Protein content of rosette leaves from 7-week-old Arabidopsis thaliana Col-0 grown in short days (1 to 204 of 3672)

Rosette leaves were taken from wild-type Arabidopsis thaliana (Columbia, Col-0) plants grown for seven weeks under short-day conditions. Crude protein extracts were digested with trypsin and analysed by label-free mass spectrometry. These plants served as the wild-type reference for a study of how the Rubisco large subunit is processed at its N terminus.

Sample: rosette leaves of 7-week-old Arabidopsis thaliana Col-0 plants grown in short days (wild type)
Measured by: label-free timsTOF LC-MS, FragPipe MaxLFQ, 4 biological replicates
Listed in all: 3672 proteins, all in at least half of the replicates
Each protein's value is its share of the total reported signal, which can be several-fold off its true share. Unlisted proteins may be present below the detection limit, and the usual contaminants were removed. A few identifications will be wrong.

Ribulose bisphosphate carboxylase large chain (rbcL) [O03042] | 1.6%
Ribulose bisphosphate carboxylase small subunit 1A, chloroplastic (RBCS-1A) [P10795] | 1.2%
Photosystem I reaction center subunit IV A, chloroplastic (PSAE1) [Q9S831] | 1%
Chlorophyll a-b binding protein CP26, chloroplastic (LHCB5) [Q9XF89] | 1%
Photosystem II CP43 reaction center protein (psbC) [P56778] | 1%
light-harvesting chlorophyll-protein complex II subunit B1, LIGHT-HARVESTING CHLOROPHYLL-PROTEIN COMPLEX II SUBUNIT B1 (DEG11) [AT2G34430.1] | 0.97%
Oxygen-evolving enhancer protein 1-1, chloroplastic (PSBO1) [P23321] | 0.93%
ATP synthase subunit beta, chloroplastic (atpB) [P19366] | 0.84%
Plastocyanin major isoform, chloroplastic (DRT112) [P42699] | 0.76%
Ribulose bisphosphate carboxylase small subunit 2B, chloroplastic (RBCS-2B) [P10797] | 0.76%
Oxygen-evolving enhancer protein 2-1, chloroplastic (PSBP1) [Q42029] | 0.74%
Ribulose bisphosphate carboxylase/oxygenase activase, chloroplastic (RCA) [P10896] | 0.74%
Photosystem I chlorophyll a/b-binding protein 3-1, chloroplastic (LHCA3) [Q9SY97] | 0.7%
Photosystem II D2 protein (psbD) [P56761] | 0.68%
Oxygen-evolving enhancer protein 3-2, chloroplastic (PSBQ2) [Q41932] | 0.61%
ATP synthase subunit alpha, chloroplastic (atpA) [P56757] | 0.59%
light harvesting complex photosystem II subunit 6 (CP24) [AT1G15820.1] | 0.56%
Photosystem II protein D1 (psbA) [P83755] | 0.56%
Phosphoglycerate kinase 1, chloroplastic (PGK1) [Q9LD57] | 0.53%
Oxygen-evolving enhancer protein 3-1, chloroplastic (PSBQ1) [Q9XFT3] | 0.52%
Photosystem I reaction center subunit III, chloroplastic (PSAF) [Q9SHE8] | 0.5%
Ribulose bisphosphate carboxylase small subunit 1B, chloroplastic (RBCS-1B) [P10796] | 0.49%
Photosystem I P700 chlorophyll a apoprotein A2 (psaB) [P56767] | 0.49%
Peptidyl-prolyl cis-trans isomerase CYP20-3, chloroplastic (CYP20-3) [P34791] | 0.47%
Glyceraldehyde-3-phosphate dehydrogenase GAPB, chloroplastic (GAPB) [P25857] | 0.47%
Beta carbonic anhydrase 1, chloroplastic (BCA1) [P27140] | 0.46%
Photosystem II CP47 reaction center protein (psbB) [P56777] | 0.42%
Photosystem I reaction center subunit N, chloroplastic (PSAN) [P49107] | 0.42%
Glyceraldehyde-3-phosphate dehydrogenase GAPA1, chloroplastic (GAPA1) [P25856] | 0.42%
Chlorophyll a-b binding protein 2.2, chloroplastic (LHCB2.2) [Q9S7J7] | 0.42%
Photosystem I reaction center subunit II-1, chloroplastic (psaD1) [Q9S7H1] | 0.42%
Photosystem I iron-sulfur center (psaC) [P62090] | 0.41%
Fructose-bisphosphate aldolase 2, chloroplastic (FBA2) [Q944G9] | 0.39%
Chlorophyll a-b binding protein CP29.2, chloroplastic (LHCB4.2) [Q9XF88] | 0.39%
Photosystem I reaction center subunit VI-2, chloroplastic (PSAH2) [Q9SUI6] | 0.38%
Nodulin-related protein 2 (At1g13930) [Q9XI93] | 0.38%
Photosystem II reaction center protein H (psbH) [P56780] | 0.37%
Transketolase-1, chloroplastic (TKL-1) [Q8RWV0] | 0.37%
Photosystem II reaction center proteins PsbY, chloroplastic (PSBY) [O49347] | 0.37%
Glutamine synthetase, chloroplastic/mitochondrial (GLN2) [Q43127] | 0.35%
Chlorophyll a-b binding protein CP29.1, chloroplastic (LHCB4.1) [Q07473] | 0.34%
Glyceraldehyde-3-phosphate dehydrogenase GAPC2, cytosolic (GAPC2) [Q9FX54] | 0.33%
Oxygen-evolving enhancer protein 1-2, chloroplastic (PSBO2) [Q9S841] | 0.32%
Photosystem I P700 chlorophyll a apoprotein A1 (psaA) [P56766] | 0.32%
Myrosinase 1 (TGG1) [P37702] | 0.32%
ATP synthase gamma chain 1, chloroplastic (ATPC1) [Q01908] | 0.31%
Fructose-bisphosphate aldolase 1, chloroplastic (FBA1) [Q9SJU4] | 0.3%
ATP synthase subunit delta, chloroplastic (ATPD) [Q9SSS9] | 0.3%
Phosphoribulokinase, chloroplastic (At1g32060) [P25697] | 0.3%
Triosephosphate isomerase, cytosolic (CTIMC) [P48491] | 0.29%
Chlorophyll a-b binding protein 3, chloroplastic (LHCB3) [Q9S7M0] | 0.29%
GDSL esterase/lipase ESM1 (ESM1) [Q9LJG3] | 0.28%
Outer envelope protein 61 (OEP61) [B7ZWR6] | 0.27%
Lipoxygenase 2, chloroplastic (LOX2) [P38418] | 0.27%
Chlorophyll a-b binding protein 6, chloroplastic (LHCA1) [Q01667] | 0.26%
PIGMENT DEFECTIVE 334 (PDE334) [AT4G32260] | 0.25%
Dehydrin ERD14 (ERD14) [P42763] | 0.24%
Glycolate oxidase 1 (GLO1) [Q9LRR9] | 0.24%
Calcium sensing receptor, chloroplastic (CAS) [Q9FN48] | 0.24%
2-Cys peroxiredoxin BAS1, chloroplastic (BAS1) [Q96291] | 0.23%
Plastid-lipid-associated protein 6, chloroplastic (PAP6) [Q9LW57] | 0.22%
Plasma membrane-associated cation-binding protein 1 (PCAP1) [Q96262] | 0.22%
Photosystem I reaction center subunit XI, chloroplastic (PSAL) [Q9SUI4] | 0.22%
Probable plastid-lipid-associated protein 1, chloroplastic (PAP1) [O81439] | 0.21%
Stress-induced protein KIN2 (KIN2) [P31169] | 0.21%
Cytochrome f (petA) [P56771] | 0.21%
20 kDa chaperonin, chloroplastic (CPN20) [O65282] | 0.21%
Malate dehydrogenase 2, peroxisomal (PMDH2) [Q9ZP05] | 0.2%
Ferredoxin--NADP reductase, leaf isozyme 2, chloroplastic (LFNR2) [Q8W493] | 0.2%
Cysteine proteinase RD21A (RD21A) [P43297] | 0.19%
Beta carbonic anhydrase 2, chloroplastic (BCA2) [P42737] | 0.19%
Photosystem I reaction center subunit VI-1, chloroplastic (PSAH1) [Q9SUI7] | 0.19%
Catalase-2 (CAT2) [P25819] | 0.18%
Elongation factor Tu, chloroplastic (TUFA) [P17745] | 0.18%
ATP synthase subunit b, chloroplastic (atpF) [P56759] | 0.18%
Catalase-3 (CAT3) [Q42547] | 0.18%
Glutathione S-transferase F9 (GSTF9) [O80852] | 0.18%
Probable ribose-5-phosphate isomerase 3, chloroplastic (RPI3) [Q9S726] | 0.18%
Cytochrome b6-f complex iron-sulfur subunit, chloroplastic (petC) [Q9ZR03] | 0.18%
Ferredoxin--NADP reductase, leaf isozyme 1, chloroplastic (LFNR1) [Q9FKW6] | 0.18%
Heat shock 70 kDa protein 1 (HSP70-1) [P22953] | 0.18%
Malate dehydrogenase 1, cytoplasmic (MDH1) [P93819] | 0.17%
Glycine cleavage system H protein 3, mitochondrial (GDH3) [Q9LQL0] | 0.17%
Arginase 2, chloroplastic/mitochondrial (ARGAH2) [Q9ZPF5] | 0.17%
Chloroplast stem-loop binding protein of 41 kDa a, chloroplastic (CSP41A) [Q9LYA9] | 0.17%
Photosystem II repair protein PSB27-H1, chloroplastic (PSB27-1) [Q9LR64] | 0.17%
Sedoheptulose-1,7-bisphosphatase, chloroplastic (At3g55800) [P46283] | 0.17%
V-type proton ATPase subunit B1 (VHA-B1) [P11574] | 0.17%
Photosystem II 5 kDa protein, chloroplastic (PSBT) [Q39195] | 0.16%
Elongation factor 1-alpha (At1g07920) [AT1G07920] | 0.16%
Thylakoid lumenal 29 kDa protein, chloroplastic (TL29) [P82281] | 0.16%
V-type proton ATPase subunit D (VHA-D) [Q9XGM1] | 0.16%
Glycerate dehydrogenase HPR, peroxisomal (HPR) [Q9C9W5] | 0.16%
Glyceraldehyde-3-phosphate dehydrogenase GAPA2, chloroplastic (GAPA2) [Q9LPW0] | 0.16%
Chlorophyll a-b binding protein 4, chloroplastic (LHCA4) [P27521] | 0.16%
Calvin cycle protein CP12-2, chloroplastic (CP12-2) [Q9LZP9] | 0.16%
Peroxiredoxin-2E, chloroplastic (PRXIIE) [Q949U7] | 0.16%
Peptidyl-prolyl cis-trans isomerase CYP26-2, chloroplastic (CYP26-2) [F4HTT6] | 0.16%
Fructose-1,6-bisphosphatase 1, chloroplastic (CFBP1) [P25851] | 0.16%
Myrosinase 2 (TGG2) [Q9C5C2] | 0.15%
Photosystem I reaction center subunit IV B, chloroplastic (PSAE2) [Q9S714] | 0.15%
Chlorophyll a-b binding protein CP29.3, chloroplastic (LHCB4.3) [Q9S7W1] | 0.15%
Uncharacterized protein At2g37660, chloroplastic (At2g37660) [O80934] | 0.15%
Plastocyanin minor isoform, chloroplastic (PETE) [P11490] | 0.15%
Triosephosphate isomerase, chloroplastic (TIM) [Q9SKP6] | 0.15%
ACT domain-containing protein ACR11 (ACR11) [Q9FZ47] | 0.15%
UPF0603 protein At1g54780, chloroplastic (At1g54780) [Q9ZVL6] | 0.15%
Ras-related protein RABB1c (RABB1C) [P92963] | 0.15%
Ferredoxin-dependent glutamate synthase 1, chloroplastic/mitochondrial (GLU1) [Q9ZNZ7] | 0.14%
Glutamate--glyoxylate aminotransferase 1 (GGAT1) [Q9LR30] | 0.14%
Aminomethyltransferase, mitochondrial (GDCST) [O65396] | 0.14%
L-ascorbate peroxidase 1, cytosolic (APX1) [Q05431] | 0.14%
Peroxidase 34 (PER34) [Q9SMU8] | 0.14%
Cysteine synthase 1 (OASA1) [P47998] | 0.14%
Heat shock 70 kDa protein 6, chloroplastic (HSP70-6) [Q9STW6] | 0.14%
ATP synthase subunit beta-1, mitochondrial (At5g08670) [P83483] | 0.14%
5-methyltetrahydropteroyltriglutamate--homocysteine methyltransferase 1 (MS1) [O50008] | 0.13%
Photosystem I reaction center subunit V, chloroplastic (PSAG) [Q9S7N7] | 0.13%
Photosystem II 22 kDa protein, chloroplastic (PSBS) [Q9XF91] | 0.13%
Malate dehydrogenase 1, mitochondrial (At1g53240) [Q9ZP06] | 0.13%
FLUCTUATING-LIGHT-ACCLIMATION protein 1, chloroplastic (FLAP1) [Q8RWI0] | 0.13%
Serine hydroxymethyltransferase 1, mitochondrial (SHM1) [Q9SZJ5] | 0.13%
Thylakoid lumenal 16.5 kDa protein, chloroplastic (At4g02530) [O22773] | 0.13%
Actin-7 (ACT7) [P53492] | 0.13%
Photosystem I reaction center subunit II-2, chloroplastic (PSAD2) [Q9SA56] | 0.13%
Cysteine synthase, chloroplastic/chromoplastic (OASB) [P47999] | 0.13%
2-phosphoglycolate phosphatase 1 (ATPGLP1) [AT5G36700.1] | 0.13%
Cysteine-rich repeat secretory protein 38 (CRRSP38) [Q9LRJ9] | 0.13%
At2g10940/F15K19.1 (At2g10940) [AT2G10940] | 0.13%
Chloroplast stem-loop binding protein of 41 kDa b, chloroplastic (CSP41B) [Q9SA52] | 0.13%
Thioredoxin M1, chloroplastic (At1g03680) [O48737] | 0.13%
Large ribosomal subunit protein eL28y (RPL28C) [Q9M0E2] | 0.13%
Fructose-bisphosphate aldolase 5, cytosolic (FBA5) [O65581] | 0.13%
Chaperonin 60 subunit beta 1, chloroplastic (CPN60B1) [P21240] | 0.13%
Photosystem II 10 kDa polypeptide, chloroplastic (PSBR) [P27202] | 0.13%
ATP synthase epsilon chain, chloroplastic (atpE) [P09468] | 0.12%
Serine--glyoxylate aminotransferase (AGT1) [Q56YA5] | 0.12%
2-Cys peroxiredoxin BAS1-like, chloroplastic (At5g06290) [Q9C5R8] | 0.12%
Photosystem I reaction center subunit psaK, chloroplastic (PSAK) [Q9SUI5] | 0.12%
Large ribosomal subunit protein bL12cz (RPL12A) [P36210] | 0.12%
Bifunctional enolase 2/transcriptional activator (ENO2) [P25696] | 0.12%
Fasciclin-like arabinogalactan protein 8 (FLA8) [O22126] | 0.12%
Glycine dehydrogenase (decarboxylating) 1, mitochondrial (GLDP1) [Q94B78] | 0.12%
Heat shock protein 90-5, chloroplastic (HSP90-5) [Q9SIF2] | 0.12%
ADP,ATP carrier protein 1, mitochondrial (AAC1) [P31167] | 0.11%
Phospholipid hydroperoxide glutathione peroxidase 1, chloroplastic (GPX1) [P52032] | 0.11%
Superoxide dismutase [Fe] 1, chloroplastic (FSD1) [P21276] | 0.11%
Phosphoglycerate kinase 2, chloroplastic (At1g56190) [P50318] | 0.11%
Peptidyl-prolyl cis-trans isomerase CYP19-1 (CYP19-1) [Q38900] | 0.11%
Cytochrome b559 subunit beta (psbF) [P62095] | 0.11%
Glutathione S-transferase F2 (GSTF2) [P46422] | 0.11%
Elongation factor 1-beta 2 (At5g19510) [Q9SCX3] | 0.11%
Copper transport protein CCH (CCH) [O82089] | 0.1%
Malate dehydrogenase, chloroplastic (At3g47520) [Q9SN86] | 0.1%
NADPH-dependent alkenal/one oxidoreductase, chloroplastic (AOR) [Q9ZUC1] | 0.1%
14-3-3-like protein GF14 chi (GRF1) [P42643] | 0.1%
Soluble inorganic pyrophosphatase 6, chloroplastic (PPA6) [Q9LXC9] | 0.1%
Early nodulin-like protein 2 (ENODL2) [Q9T076] | 0.1%
Patellin-1 (PATL1) [Q56WK6] | 0.1%
Chaperonin 60 subunit alpha 1, chloroplastic (CPN60A1) [P21238] | 0.1%
Cytochrome b6 (petB) [P56773] | 0.1%
ATP-dependent zinc metalloprotease FTSH 2, chloroplastic (FTSH2) [O80860] | 0.099%
LIGHT HARVESTING CHLOROPHYLL A/B BINDING PROTEIN 1.2, chlorophyll A/B binding protein 3 (CAB3) [AT1G29910.1] | 0.097%
Peptidyl-prolyl cis-trans isomerase CYP38, chloroplastic (CYP38) [Q9SSA5] | 0.096%
Pectinesterase/pectinesterase inhibitor 3 (PME3) [O49006] | 0.096%
Photosystem II stability/assembly factor HCF136, chloroplastic (HCF136) [O82660] | 0.096%
Calmodulin-7 (CAM7) [P59220] | 0.096%
ATP synthase subunit alpha, mitochondrial (At2g07698) [AT2G07698] | 0.095%
Germin-like protein subfamily 3 member 1 (GLP1) [P94040] | 0.094%
outer envelope protein 7.2, outer envelope protein 6 (OEP6) [AT3G63160.1] | 0.093%
Actin-2 (ACT2) [Q96292] | 0.093%
Glutamine synthetase cytosolic isozyme 1-2 (GLN1-2) [Q8LCE1] | 0.093%
Membrane-associated protein VIPP1, chloroplastic (VIPP1) [O80796] | 0.093%
Dehydrin ERD10 (ERD10) [P42759] | 0.093%
Cytosolic isocitrate dehydrogenase [NADP] (CICDH) [Q9SRZ6] | 0.093%
Allene oxide synthase, chloroplastic (CYP74A) [Q96242] | 0.092%
Glutathione S-transferase DHAR1, mitochondrial (DHAR1) [Q9FWR4] | 0.092%
Dihydrolipoyl dehydrogenase 1, mitochondrial (LPD1) [Q9M5K3] | 0.092%
Nitrilase 1 (NIT1) [P32961] | 0.092%
Farnesylcysteine lyase (FCLY) [P57681] | 0.091%
Cytochrome b6-f complex subunit 4 (petD) [P56774] | 0.091%
Cystine lyase CORI3 (CORI3) [Q9SUR6] | 0.09%
Probable plastid-lipid-associated protein 3, chloroplastic (PAP3) [O82291] | 0.09%
Glucose-1-phosphate adenylyltransferase small subunit, chloroplastic (APS1) [P55228] | 0.088%
Elongation factor 2 (LOS1) [Q9ASR1] | 0.087%
Probable lactoylglutathione lyase, chloroplastic (At1g67280) [Q8W593] | 0.086%
Ubiquitin-NEDD8-like protein RUB1 (RUB1) [Q9SHE7] | 0.086%
Protein THYLAKOID FORMATION 1, chloroplastic (THF1) [Q9SKT0] | 0.086%
Uncharacterized protein AT4g05150 (At4g05150) [AT4G05150] | 0.085%
Thylakoid lumenal 15 kDa protein 1, chloroplastic (At2g44920) [O22160] | 0.085%
V-type proton ATPase catalytic subunit A (VHA-A) [O23654] | 0.085%
Dolichyl-diphosphooligosaccharide--protein glycosyltransferase 48 kDa subunit (OST48) [Q944K2] | 0.085%
Bet v I/Major latex protein domain-containing protein (At4g23670) [AT4G23670] | 0.084%
L-ascorbate peroxidase T, chloroplastic (APXT) [Q42593] | 0.083%
PGR5-like protein 1A, chloroplastic (PGRL1A) [Q8H112] | 0.083%
Thioredoxin M4, chloroplastic (At3g15360) [Q9SEU6] | 0.082%
enhancer of sos3-1 (ENH1) [AT5G17170.1] | 0.082%
Probable plastid-lipid-associated protein 2, chloroplastic (PAP2) [O49629] | 0.082%
Light-regulated protein 1, chloroplastic (LIR1) [Q96500] | 0.082%
Protease Do-like 1, chloroplastic (DEGP1) [O22609] | 0.081%
Glutamine synthetase cytosolic isozyme 1-1 (GLN1-1) [Q56WN1] | 0.081%
Profilin-2 (PRF2) [Q42418] | 0.081%
ATP-dependent zinc metalloprotease FTSH 5, chloroplastic (FTSH5) [Q9FH02] | 0.081%
Thioredoxin F1, chloroplastic (At3g02730) [Q9XFH8] | 0.081%

The most abundant proteins are the Rubisco large and small subunits, followed by photosystem I and II core and light-harvesting proteins, oxygen-evolving complex subunits, the chloroplast ATP synthase, Rubisco activase and Calvin–Benson cycle enzymes. This is the expected signature of photosynthetic leaf tissue. The myrosinase TGG1 also ranks high, in line with the glucosinolate-based defence system of Brassicaceae leaves.